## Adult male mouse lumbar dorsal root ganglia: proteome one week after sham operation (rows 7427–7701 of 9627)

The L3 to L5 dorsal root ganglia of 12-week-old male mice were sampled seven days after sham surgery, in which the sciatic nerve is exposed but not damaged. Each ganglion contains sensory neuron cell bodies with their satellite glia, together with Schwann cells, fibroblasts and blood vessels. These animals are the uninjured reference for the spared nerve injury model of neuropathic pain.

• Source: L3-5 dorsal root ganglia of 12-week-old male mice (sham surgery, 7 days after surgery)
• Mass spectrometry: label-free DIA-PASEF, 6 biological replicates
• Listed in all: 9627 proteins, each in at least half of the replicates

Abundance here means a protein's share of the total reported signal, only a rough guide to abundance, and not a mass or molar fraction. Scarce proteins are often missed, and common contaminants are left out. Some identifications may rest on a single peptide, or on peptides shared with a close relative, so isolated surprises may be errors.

Rank,Gene,Name,Abundance (ppm),Found in
7427,Tmco3,Transmembrane and coiled-coil domain-containing protein 3,9.6,6/6
7428,Adgra2,Adhesion G protein-coupled receptor A2,9.6,6/6
7429,Adgb,Androglobin,9.6,4/6
7430,Msrb3,"Methionine-R-sulfoxide reductase B3, mitochondrial",9.6,6/6
7431,Bcl10,B-cell lymphoma/leukemia 10,9.6,6/6
7432,Xylb,Xylulose kinase,9.6,6/6
7433,Med18,Mediator of RNA polymerase II transcription subunit 18,9.6,5/6
7434,Zdhhc7,Palmitoyltransferase ZDHHC7,9.6,6/6
7435,N4bp1,NEDD4-binding protein 1,9.6,6/6
7436,Wdr35,WD repeat-containing protein 35,9.6,6/6
7437,Arg2,"Arginase-2, mitochondrial",9.6,6/6
7438,Trmt61a,tRNA (adenine(58)-N(1))-methyltransferase catalytic subunit TRMT61A,9.6,6/6
7439,Zcchc18,Zinc finger CCHC domain-containing protein 18,9.6,6/6
7440,Itgb1bp1,Integrin beta-1-binding protein 1,9.6,6/6
7441,Rcl1,RNA 3'-terminal phosphate cyclase-like protein,9.6,6/6
7442,Acp5,Tartrate-resistant acid phosphatase type 5,9.6,6/6
7443,Tbxas1,Thromboxane-A synthase,9.6,6/6
7444,Plek,Pleckstrin,9.6,6/6
7445,Rcan3,Calcipressin-3,9.6,6/6
7446,Zeb1,Zinc finger E-box-binding homeobox 1,9.6,6/6
7447,Pglyrp2,N-acetylmuramoyl-L-alanine amidase,9.6,6/6
7448,Igfals,Insulin-like growth factor-binding protein complex acid labile subunit,9.6,6/6
7449,P4ha2,Prolyl 4-hydroxylase subunit alpha-2,9.6,6/6
7450,Aptx,Aprataxin,9.5,6/6
7451,Mast2,Microtubule-associated serine/threonine-protein kinase 2,9.5,6/6
7452,Grm7,Metabotropic glutamate receptor 7,9.5,6/6
7453,Ccnl1,Cyclin-L1,9.5,6/6
7454,Cdh6,Cadherin-6,9.5,6/6
7455,Rhoj,Rho-related GTP-binding protein RhoJ,9.5,5/6
7456,Dennd2b,DENN domain-containing protein 2B,9.5,6/6
7457,Kctd5,BTB/POZ domain-containing protein KCTD5,9.5,6/6
7458,Klhl36,Kelch-like protein 36,9.5,6/6
7459,Gabbr2,Gamma-aminobutyric acid type B receptor subunit 2,9.5,6/6
7460,Hus1,Checkpoint protein HUS1,9.5,6/6
7461,Dvl1,Segment polarity protein dishevelled homolog DVL-1,9.5,6/6
7462,Pm20d1,N-fatty-acyl-amino acid synthase/hydrolase PM20D1,9.5,6/6
7463,Asic1,Acid-sensing ion channel 1,9.5,6/6
7464,Vcpkmt,Protein N-lysine methyltransferase METTL21D,9.5,6/6
7465,Traf6,TNF receptor-associated factor 6,9.4,6/6
7466,Crybg3,Beta/gamma crystallin domain-containing protein 3,9.4,6/6
7467,Dlgap1,Disks large-associated protein 1,9.4,6/6
7468,Etfrf1,Electron transfer flavoprotein regulatory factor 1,9.4,6/6
7469,Scaf1,"Splicing factor, arginine/serine-rich 19",9.4,6/6
7470,Cacna1b,Voltage-dependent N-type calcium channel subunit alpha-1B,9.4,6/6
7471,Odf2,Outer dense fiber protein 2,9.4,6/6
7472,Rfx1,MHC class II regulatory factor RFX1,9.4,6/6
7473,Hapln1,Hyaluronan and proteoglycan link protein 1,9.4,6/6
7474,Paip2/Paip2b,Polyadenylate-binding protein-interacting protein 2,9.4,5/6
7475,Hgfac,Hepatocyte growth factor activator serine protease,9.4,6/6
7476,Rdh10,Retinol dehydrogenase 10,9.4,6/6
7477,Ecm2,Extracellular matrix protein 2,9.4,6/6
7478,Ralgapa2,Ral GTPase-activating protein subunit alpha-2,9.4,6/6
7479,Wdr20,WD repeat-containing protein 20,9.4,6/6
7480,Wdr73,Integrator complex assembly factor WDR73,9.4,6/6
7481,Klhdc2,Kelch domain-containing protein 2,9.4,6/6
7482,Dhx34,Probable ATP-dependent RNA helicase DHX34,9.3,6/6
7483,Ift74,Intraflagellar transport protein 74 homolog,9.3,6/6
7484,Cep128,Centrosomal protein of 128 kDa,9.3,3/6
7485,Yeats4,YEATS domain-containing protein 4,9.3,6/6
7486,Pde1b,"Dual specificity calcium/calmodulin-dependent 3',5'-cyclic nucleotide phosphodiesterase 1B",9.3,6/6
7487,Ca8,Carbonic anhydrase-related protein,9.3,6/6
7488,Arhgap42,Rho GTPase-activating protein 42,9.3,6/6
7489,Lyrm1,LYR motif-containing protein 1,9.3,6/6
7490,Epx,Eosinophil peroxidase,9.3,6/6
7491,Kctd6,BTB/POZ domain-containing protein KCTD6,9.3,6/6
7492,Tmem237,Transmembrane protein 237,9.3,6/6
7493,Ints2,Integrator complex subunit 2,9.3,6/6
7494,Neurl4,Neuralized-like protein 4,9.3,6/6
7495,Capn6,Calpain-6,9.3,6/6
7496,Rybp,RING1 and YY1-binding protein,9.3,6/6
7497,Emilin2,EMILIN-2,9.3,6/6
7498,Alg13,UDP-N-acetylglucosamine transferase subunit ALG13,9.3,6/6
7499,Alg8,"Dolichyl pyrophosphate Glc1Man9GlcNAc2 alpha-1,3-glucosyltransferase",9.3,6/6
7500,Mrpl35,Large ribosomal subunit protein bL35m,9.3,6/6
7501,Arsg,Arylsulfatase G,9.3,6/6
7502,Utp4,U3 small nucleolar RNA-associated protein 4 homolog,9.3,6/6
7503,Sox2,Transcription factor SOX-2,9.2,5/6
7504,Impa2,Inositol monophosphatase 2,9.2,6/6
7505,Plekhm3,Pleckstrin homology domain-containing family M member 3,9.2,6/6
7506,Cln3,Battenin,9.2,6/6
7507,Drosha,Ribonuclease 3,9.2,6/6
7508,Nt5dc1,5'-nucleotidase domain-containing protein 1,9.2,6/6
7509,Usp22,Ubiquitin carboxyl-terminal hydrolase 22,9.2,6/6
7510,Atn1,Atrophin-1,9.2,6/6
7511,Synpr,Synaptoporin,9.2,6/6
7512,C1galt1c1,C1GALT1-specific chaperone 1,9.2,6/6
7513,Mitd1,MIT domain-containing protein 1,9.2,6/6
7514,Cd48,CD48 antigen,9.2,6/6
7515,Alg3,"Dol-P-Man:Man(5)GlcNAc(2)-PP-Dol alpha-1,3-mannosyltransferase",9.2,6/6
7516,Itga4,Integrin alpha-4,9.2,5/6
7517,Col8a1,Collagen alpha-1(VIII) chain,9.2,6/6
7518,Slc8a2,Sodium/calcium exchanger 2,9.2,6/6
7519,Lrrc14,Leucine-rich repeat-containing protein 14,9.2,6/6
7520,C5ar1,C5a anaphylatoxin chemotactic receptor 1,9.2,6/6
7521,Bcl7b,B-cell CLL/lymphoma 7 protein family member B,9.2,6/6
7522,Tmem186,Transmembrane protein 186,9.2,6/6
7523,Gfod2,Glucose-fructose oxidoreductase domain-containing protein 2,9.2,6/6
7524,Traf7,E3 ubiquitin-protein ligase TRAF7,9.2,6/6
7525,Erbb2,Receptor tyrosine-protein kinase erbB-2,9.2,6/6
7526,Stxbp4,Syntaxin-binding protein 4,9.2,6/6
7527,Faim2,Protein lifeguard 2,9.2,6/6
7528,Dhdds,Dehydrodolichyl diphosphate synthase complex subunit Dhdds,9.2,6/6
7529,Fbxo44,F-box only protein 44,9.2,6/6
7530,Fam76b,Protein FAM76B,9.2,5/6
7531,Smad5,Mothers against decapentaplegic homolog 5,9.2,6/6
7532,Hat1,Histone acetyltransferase type B catalytic subunit,9.2,6/6
7533,Dsp,Desmoplakin,9.1,6/6
7534,Spout1,28S rRNA (uridine-N(3))-methyltransferase,9.1,6/6
7535,Atp11b,Phospholipid-transporting ATPase IF,9.1,6/6
7536,Tmem219,Insulin-like growth factor-binding protein 3 receptor,9.1,6/6
7537,Ncapg2,Condensin-2 complex subunit G2,9.1,4/6
7538,Smc4,Structural maintenance of chromosomes protein 4,9.1,6/6
7539,Cblb,E3 ubiquitin-protein ligase CBL-B,9.1,6/6
7540,Pus7l,Pseudouridylate synthase PUS7L,9.1,6/6
7541,Myl4,Myosin light chain 4,9.1,5/6
7542,Tp53bp2,Apoptosis-stimulating of p53 protein 2,9.1,6/6
7543,Arl15,ADP-ribosylation factor-like protein 15,9.1,6/6
7544,Homer1,Homer protein homolog 1,9.1,6/6
7545,Fchsd1,F-BAR and double SH3 domains protein 1,9.1,6/6
7546,C1qtnf1,Complement C1q tumor necrosis factor-related protein 1,9.1,6/6
7547,Smc6,Structural maintenance of chromosomes protein 6,9.1,6/6
7548,Wtip,Wilms tumor protein 1-interacting protein,9.1,6/6
7549,Adam15,Disintegrin and metalloproteinase domain-containing protein 15,9.1,6/6
7550,Cdc26,Anaphase-promoting complex subunit CDC26,9.1,6/6
7551,Metap1d,"Methionine aminopeptidase 1D, mitochondrial",9.1,6/6
7552,Prkrip1,PRKR-interacting protein 1,9.1,6/6
7553,Elovl6,Very long chain fatty acid elongase 6,9.1,6/6
7554,Csprs/Sp100,Component of Sp100-rs,9.1,6/6
7555,St8sia1,"Alpha-N-acetylneuraminide alpha-2,8-sialyltransferase",9,6/6
7556,Pold2,DNA polymerase delta subunit 2,9,6/6
7557,Mfsd3,Major facilitator superfamily domain-containing protein 3,9,6/6
7558,Enpp2,Autotaxin,9,6/6
7559,Rassf8,Ras association domain-containing protein 8,9,6/6
7560,Rgp1,RAB6A-GEF complex partner protein 2,9,6/6
7561,Sema4d,Semaphorin-4D,9,6/6
7562,F13b,Coagulation factor XIII B chain,9,6/6
7563,Gpatch11,G patch domain-containing protein 11,9,6/6
7564,Gtf2e2,General transcription factor IIE subunit 2,9,6/6
7565,Mcm3,DNA replication licensing factor MCM3,9,6/6
7566,Mbl2,Mannose-binding protein C,9,6/6
7567,Spry4,Protein sprouty homolog 4,9,6/6
7568,Slc2a8,"Solute carrier family 2, facilitated glucose transporter member 8",9,6/6
7569,Osmr,Oncostatin-M-specific receptor subunit beta,9,6/6
7570,Chd7/Chd8/Chd9,Chromodomain-helicase-DNA-binding protein 7,9,6/6
7571,Adra2a,Alpha-2A adrenergic receptor,9,6/6
7572,Runx2,Runt-related transcription factor 2,9,5/6
7573,Fkbp11,Peptidyl-prolyl cis-trans isomerase FKBP11,9,6/6
7574,Nab1,NGFI-A-binding protein 1,9,6/6
7575,Gtdc1,tRNA-queuosine alpha-mannosyltransferase,9,6/6
7576,Polr2f,"DNA-directed RNA polymerases I, II, and III subunit RPABC2",9,6/6
7577,Tmcc1,Transmembrane and coiled-coil domains protein 1,9,6/6
7578,Tbc1d7,TBC1 domain family member 7,8.9,6/6
7579,Rftn1,Raftlin,8.9,6/6
7580,Mex3d,RNA-binding protein MEX3D,8.9,6/6
7581,Clec16a,Protein CLEC16A,8.9,6/6
7582,Slc35b1,Solute carrier family 35 member B1,8.9,6/6
7583,Ly6e,Lymphocyte antigen 6E,8.9,6/6
7584,Nek6,Serine/threonine-protein kinase Nek6,8.9,6/6
7585,Maf,Transcription factor Maf,8.9,6/6
7586,Eng,Endoglin,8.9,6/6
7587,Tmem242,Transmembrane protein 242,8.9,6/6
7588,Yrdc,Threonylcarbamoyl-AMP synthase,8.9,6/6
7589,Egr2,E3 SUMO-protein ligase EGR2,8.9,6/6
7590,Mill2,MHC class I-like protein MILL2,8.9,6/6
7591,Gucy2c/Gucy2e/Gucy2f/…,Guanylyl cyclase C,8.9,6/6
7592,Slc31a1,High affinity copper uptake protein 1,8.9,6/6
7593,Cluap1,Clusterin-associated protein 1,8.9,6/6
7594,Mfsd8,Major facilitator superfamily domain-containing protein 8,8.9,5/6
7595,Unc79,Protein unc-79 homolog,8.9,4/6
7596,Calhm2,Calcium homeostasis modulator protein 2,8.9,5/6
7597,Clmn,Calmin,8.9,6/6
7598,Cys1,Cystin-1,8.9,6/6
7599,Kdm3a/Kdm3b,Lysine-specific demethylase 3A,8.9,6/6
7600,Rbfa,"Putative ribosome-binding factor A, mitochondrial",8.9,6/6
7601,Snx24,Sorting nexin-24,8.9,6/6
7602,Abca17/Abca3,ATP-binding cassette sub-family A member 17,8.9,6/6
7603,Rnf112,RING finger protein 112,8.9,6/6
7604,Dpy19l3,Protein C-mannosyl-transferase DPY19L3,8.9,6/6
7605,Satb1,DNA-binding protein SATB1,8.9,6/6
7606,Was,Actin nucleation-promoting factor WAS,8.9,6/6
7607,Zdhhc5,Palmitoyltransferase ZDHHC5,8.8,6/6
7608,Ctdspl,CTD small phosphatase-like protein,8.8,6/6
7609,Arhgap10,Rho GTPase-activating protein 10,8.8,6/6
7610,Echdc3,"Enoyl-CoA hydratase domain-containing protein 3, mitochondrial",8.8,6/6
7611,Cmss1,Protein CMSS1,8.8,6/6
7612,Ehbp1l1,EH domain-binding protein 1-like protein 1,8.8,6/6
7613,Gtf2h3,General transcription factor IIH subunit 3,8.8,6/6
7614,Brat1,Integrator complex assembly factor BRAT1,8.8,6/6
7615,Ctnnbip1,Beta-catenin-interacting protein 1,8.8,6/6
7616,Gatc,"Glutamyl-tRNA(Gln) amidotransferase subunit C, mitochondrial",8.8,6/6
7617,Scarf2,Scavenger receptor class F member 2,8.8,6/6
7618,Kptn,KICSTOR complex protein kaptin,8.8,6/6
7619,Mier1,Mesoderm induction early response protein 1,8.8,6/6
7620,Nudt15,Nucleotide triphosphate diphosphatase NUDT15,8.8,6/6
7621,Nbr1,Next to BRCA1 gene 1 protein,8.8,6/6
7622,Dennd11,DENN domain-containing protein 11,8.8,6/6
7623,Epha7,Ephrin type-A receptor 7,8.8,3/6
7624,Hivep2,Transcription factor HIVEP2,8.8,6/6
7625,Gemin6,Gem-associated protein 6,8.8,6/6
7626,Sec22a,Vesicle-trafficking protein SEC22a,8.7,6/6
7627,Adcy2,Adenylate cyclase type 2,8.7,6/6
7628,Mrm3,"rRNA methyltransferase 3, mitochondrial",8.7,6/6
7629,Pknox2,Homeobox protein PKNOX2,8.7,5/6
7630,Crtac1,Cartilage acidic protein 1,8.7,6/6
7631,Gria1/Gria3/Gria4,Glutamate receptor 1,8.7,6/6
7632,Mpnd,MPN domain-containing protein,8.7,6/6
7633,S1pr2,Sphingosine 1-phosphate receptor 2,8.7,6/6
7634,Grip1,Glutamate receptor-interacting protein 1,8.7,6/6
7635,Txndc16,Thioredoxin domain-containing protein 16,8.7,6/6
7636,Ccdc85b,Coiled-coil domain-containing protein 85B,8.7,6/6
7637,Chtf18,Chromosome transmission fidelity protein 18 homolog,8.7,5/6
7638,Hgh1,Protein HGH1 homolog,8.7,6/6
7639,Glb1l2,Beta-galactosidase-1-like protein 2,8.7,6/6
7640,Tlk1,Serine/threonine-protein kinase tousled-like 1,8.7,6/6
7641,Clock,Circadian locomoter output cycles protein kaput,8.7,6/6
7642,Pcsk1,Neuroendocrine convertase 1,8.7,6/6
7643,Asphd1,Aspartate beta-hydroxylase domain-containing protein 1,8.7,6/6
7644,Mast3,Microtubule-associated serine/threonine-protein kinase 3,8.7,6/6
7645,Chd5,Chromodomain-helicase-DNA-binding protein 5,8.7,6/6
7646,Pxmp2,Peroxisomal membrane protein 2,8.7,6/6
7647,Arid4b,AT-rich interactive domain-containing protein 4B,8.7,6/6
7648,Pcnx1,Pecanex-like protein 1,8.7,5/6
7649,Nckap1l,Nck-associated protein 1-like,8.7,6/6
7650,Gtpbp3,"5-taurinomethyluridine-[tRNA] synthase subunit GTPB3, mitochondrial",8.7,6/6
7651,Nrxn2,,8.7,6/6
7652,Sostdc1,Sclerostin domain-containing protein 1,8.7,6/6
7653,Pi16,Peptidase inhibitor 16,8.7,4/6
7654,Fcf1,rRNA-processing protein FCF1 homolog,8.7,6/6
7655,Ptgir,Prostacyclin receptor,8.7,5/6
7656,Rnf10,E3 ubiquitin-protein ligase RNF10,8.7,6/6
7657,Mfap3l,Microfibrillar-associated protein 3-like,8.7,6/6
7658,Traf3ip3,TRAF3-interacting JNK-activating modulator,8.7,3/6
7659,Gnb3,Guanine nucleotide-binding protein G(I)/G(S)/G(T) subunit beta-3,8.7,5/6
7660,Spred1,"Sprouty-related, EVH1 domain-containing protein 1",8.6,6/6
7661,Kdm5a,Lysine-specific demethylase 5A,8.6,6/6
7662,Dgka,Diacylglycerol kinase alpha,8.6,6/6
7663,Zhx1,Zinc fingers and homeoboxes protein 1,8.6,6/6
7664,Fbxo41,F-box only protein 41,8.6,6/6
7665,St18,Suppression of tumorigenicity 18 protein,8.6,3/6
7666,Nol10,Nucleolar protein 10,8.6,6/6
7667,Anks1b,Ankyrin repeat and sterile alpha motif domain-containing protein 1B,8.6,6/6
7668,Kri1,Protein KRI1 homolog,8.6,6/6
7669,Pde10a,"cAMP and cAMP-inhibited cGMP 3',5'-cyclic phosphodiesterase 10A",8.6,6/6
7670,Rnaseh2a,Ribonuclease H2 subunit A,8.6,6/6
7671,Kctd2,BTB/POZ domain-containing protein KCTD2,8.6,5/6
7672,Mapk13,Mitogen-activated protein kinase 13,8.6,5/6
7673,Entrep3,Protein ENTREP3,8.6,6/6
7674,Alox5,Polyunsaturated fatty acid 5-lipoxygenase,8.6,6/6
7675,Atxn1l,Ataxin-1-like,8.6,6/6
7676,Usp40,Ubiquitin carboxyl-terminal hydrolase 40,8.5,6/6
7677,Nop9,Nucleolar protein 9,8.5,6/6
7678,Fkrp,Ribitol 5-phosphate transferase FKRP,8.5,6/6
7679,Gprasp3,G protein-coupled receptor associated sorting protein 3,8.5,6/6
7680,Ntan1,Protein N-terminal asparagine amidohydrolase,8.5,6/6
7681,Wnk2,Serine/threonine-protein kinase WNK2,8.5,6/6
7682,Dnase2,Deoxyribonuclease-2-alpha,8.5,6/6
7683,Ltv1,Protein LTV1 homolog,8.5,6/6
7684,Garem1,GRB2-associated and regulator of MAPK protein,8.5,6/6
7685,Cbx8,Chromobox protein homolog 8,8.5,6/6
7686,Zdhhc16,Palmitoyltransferase ZDHHC16,8.5,5/6
7687,Nhsl2,NHS-like protein 2,8.5,6/6
7688,Abhd14a,Protein ABHD14A,8.5,6/6
7689,Rab43,Ras-related protein Rab-43,8.5,6/6
7690,Zmat4,Zinc finger matrin-type protein 4,8.5,6/6
7691,Clp1,Polyribonucleotide 5'-hydroxyl-kinase Clp1,8.5,6/6
7692,Senp6,Sentrin-specific protease 6,8.5,6/6
7693,Cmklr1,Chemerin-like receptor 1,8.5,6/6
7694,Riox2,Ribosomal oxygenase 2,8.5,6/6
7695,Mcm6,DNA replication licensing factor MCM6,8.5,6/6
7696,Cd248,Endosialin,8.5,6/6
7697,Nkap,NF-kappa-B-activating protein,8.5,6/6
7698,Mterf4,"Transcription termination factor 4, mitochondrial",8.5,6/6
7699,Syf2,Pre-mRNA-splicing factor SYF2,8.5,6/6
7700,Meaf6,Chromatin modification-related protein MEAF6,8.5,5/6
7701,Trmt44,Probable tRNA (uracil-O(2)-)-methyltransferase,8.5,6/6